Glutathione S-transferase theta-1 (Gstt1) in Rattus norvegicus

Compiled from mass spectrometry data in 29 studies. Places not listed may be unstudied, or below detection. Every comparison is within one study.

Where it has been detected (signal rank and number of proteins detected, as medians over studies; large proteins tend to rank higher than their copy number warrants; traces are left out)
kidney; #830 of 4000 (6 studies, 560 to 2000)
muscle; #500 of 1400 (1 study)
liver; #800 of 3000 (14 studies, middle half 720 to 990)
PC12 cells; #780 of 1900 (1 study)
INS-1E cells; #1900 of 10000 (1 study)
primary hepatocytes; #970 of 2200 (1 study)
ovary; #1000 of 2400 (1 study)
lung; #1800 of 6400 (2 studies, 1400 to 2100)
prostate; #1500 of 3900 (1 study)
urine; #1100 of 1900 (1 study)
testis; #1600 of 2900 (2 studies, 1500 to 1600)
kidney tubules; #2400 of 5900 (1 study)
spleen; #1700 of 2600 (1 study)
cultured neuronal cells; #2800 of 6300 (1 study)
neurointermediate lobe of pituitary; #3200 of 7400 (2 studies, 2900 to 3400)
INS-1 832/13 cells; #2100 of 3200 (1 study)
glomerulus; #3300 of 6200 (1 study)

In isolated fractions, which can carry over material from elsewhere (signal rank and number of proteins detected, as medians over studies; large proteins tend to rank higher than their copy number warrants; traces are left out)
INS-1E cells, cytoplasm; #1000 of 6800 (1 study)

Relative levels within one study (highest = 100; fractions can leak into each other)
kidney 100, liver 72, testis 21, lung 19, down to spleen 12
kidney 100, lung 26, testis 23
fractions of INS-1E cells: cytoplasm 100, whole 40, nucleus 1, membranes 1

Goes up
NHE6 knockout vs wild type, in hippocampus of 8.5-month-old male rats: 1.4-fold (n=7)
Tbx18 transduction vs GFP transduction, in neonatal rat ventricular myocytes in culture: 1.4-fold (n=5)

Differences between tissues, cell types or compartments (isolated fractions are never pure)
brain vs liver, in Rattus norvegicus: quantified only in liver (n=3)
cytoplasm vs total lysate, in Rattus norvegicus INS-1E cells: 2-fold higher (n=3)
membrane fraction vs total lysate, in Rattus norvegicus INS-1E cells: 39-fold lower (n=3)
nucleus vs total lysate, in Rattus norvegicus INS-1E cells: 24-fold lower (n=3)
kidney vs lung, in Rattus norvegicus: 5.6-fold higher (n=8, technical repeats)
liver vs brain, in Rattus norvegicus: 29-fold higher (n=8, technical repeats)
lung vs kidney, in Rattus norvegicus: 3.9-fold lower (n=4)
testis vs liver, both fresh frozen, in Rattus norvegicus: 4.1-fold lower (n=4)
testis vs kidney, in Rattus norvegicus: 4.2-fold lower (n=4)
testis vs liver, in Rattus norvegicus: 2.1-fold lower (n=3)